== Nuclear pore complex protein (Tc00.1047053507771.90) in Trypanosoma cruzi ==

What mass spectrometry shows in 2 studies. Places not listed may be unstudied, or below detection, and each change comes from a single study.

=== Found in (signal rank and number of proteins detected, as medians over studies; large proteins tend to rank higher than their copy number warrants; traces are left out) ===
cultured cells (Trypanosoma cruzi with Rattus norvegicus) — no. 1000 of 3100 (1 study)
amastigotes — no. 1600 of 4700 (1 study)
epimastigotes — no. 2100 of 7500 (1 study)
cultured cells — no. 1400 of 3200 (1 study)
trypomastigotes — no. 2000 of 3400 (1 study)

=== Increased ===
amastigotes vs epimastigotes [Trypanosoma cruzi Sylvio X10 amastigotes purified from infected H9-C2 cardiomyocyte cultures vs Trypanosoma cruzi Sylvio X10 epimastigotes from axenic culture]: 1.7× (n=4)